Title: N4-Acetylcytidine

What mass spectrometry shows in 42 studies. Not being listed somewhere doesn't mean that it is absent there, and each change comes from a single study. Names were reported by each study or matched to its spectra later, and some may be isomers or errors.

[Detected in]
blood plasma (Homo sapiens); 14 studies
blood serum (Mus musculus); 6 studies
blood serum (Homo sapiens); 3 studies
urine (Homo sapiens); 3 studies
blood plasma (Mus musculus); 3 studies
right ventricle (Rattus norvegicus); 2 studies
blood plasma (Rattus norvegicus); 2 studies
skeletal muscle (Bos taurus); 1 study
blood serum (Homo sapiens with Plasmodium falciparum); 1 study
liver (Homo sapiens); 1 study
thyroid (Homo sapiens); 1 study
cerebrospinal fluid (Homo sapiens); 1 study
blood (Homo sapiens); 1 study
vitreous humor (Homo sapiens); 1 study
clear cell renal cell carcinoma (Homo sapiens); 1 study
kidney (Homo sapiens); 1 study
blood plasma (Mus musculus with Plasmodium chabaudi); 1 study
colon mucosa (Mus musculus); 1 study
cerebral cortex (Mus musculus); 1 study
feces (Mus musculus); 1 study
hippocampus (Rattus norvegicus); 1 study
cortex (Rattus norvegicus); 1 study
hypothalamus (Rattus norvegicus); 1 study
gastrocnemius muscle (Rattus norvegicus); 1 study
skeletal muscle (vastus lateralis) (Rattus norvegicus); 1 study
heart (Rattus norvegicus); 1 study
kidney (Rattus norvegicus); 1 study
adrenal gland (Rattus norvegicus); 1 study
colon (Rattus norvegicus); 1 study
spleen (Rattus norvegicus); 1 study
ovary (Rattus norvegicus); 1 study
lung (Rattus norvegicus); 1 study
small intestine (Rattus norvegicus); 1 study
liver (Rattus norvegicus); 1 study
brown adipose tissue (Rattus norvegicus); 1 study
white adipose tissue (Rattus norvegicus); 1 study
vena cava (Rattus norvegicus); 1 study
cultured cells (Thermococcus kodakarensis); 1 study
cultured cells (Thermococcus sp. AM4); 1 study

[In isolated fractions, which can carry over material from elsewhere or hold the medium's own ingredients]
HT-29 cells, culture medium (Homo sapiens); 1 study
Caco-2 cells, culture medium (Homo sapiens); 1 study
cultured cells, mRNA-enriched RNA (Thermococcus sp. AM4); 1 study

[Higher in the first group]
obese with neuropathy vs lean controls, in blood plasma of obese adults vs blood plasma of lean adults without neuropathy: 1.7× (n=43)
low-dose glucagon infusion 4 h vs before infusion, in blood plasma of healthy adults with overweight or obesity: 1.8× (n=11)
high-dose glucagon infusion 4 h vs before infusion, in blood plasma of healthy adults with overweight or obesity: 1.8× (n=10)
high-dose glucagon infusion 71 h vs before infusion, in blood plasma of healthy adults with overweight or obesity: 2.1× (n=10)
high-dose glucagon vs placebo, both at 71 h of infusion, in blood plasma of healthy adults with overweight or obesity: 2.1× (n=10)
STZ plus high-fat diet (STAM) vs control at 10 weeks of age, in serum of male C57BL/6 STAM-model mice at 10 weeks of age: 1.9× (n=5)
monocrotaline with vehicle vs control, in right ventricular free wall of adult male rats: 1.9× (n=10)

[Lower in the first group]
Altered Schaedler flora colonization vs germ-free, in feces of adult male C57BL/6 mice: 4.6× (n=6)
pasture-finished vs grain-finished, in cooked pectoralis profundus muscle of Black Angus cattle: 1.5× (n=18)